**Targeted metabolites in roots of hydroponic Amaranthus caudatus**

Roots were collected from seven-week-old Amaranthus caudatus plants grown in a hydroponic nutrient solution, freeze-dried and extracted with aqueous methanol. A defined set of organic acids, amino acids, sugars and polyols was quantified by gas chromatography–mass spectrometry after methoximation and silylation. The plants served as untreated controls in a zinc stress study.

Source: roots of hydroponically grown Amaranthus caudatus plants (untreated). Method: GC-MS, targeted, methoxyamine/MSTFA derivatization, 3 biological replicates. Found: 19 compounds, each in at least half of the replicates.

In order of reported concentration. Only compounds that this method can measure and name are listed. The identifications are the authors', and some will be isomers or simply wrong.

  Pyroglutamic acid
  Oxalic acid
  Sucrose
  Malic acid
  Glycerol
  Succinic acid
  Urea
  Alanine
  Proline
  Erythronic acid
  Glucose
  Fumaric acid
  Valine
  Malonic acid
  myo-Inositol
  Isoleucine
  Citric acid
  Arabinose
  Galactose

Pyroglutamic acid tops the list, but during silylation glutamine and glutamate cyclize to this compound, so much of it may be an artefact of sample preparation. Oxalic acid and sucrose are also prominent, and urea is detected in roots.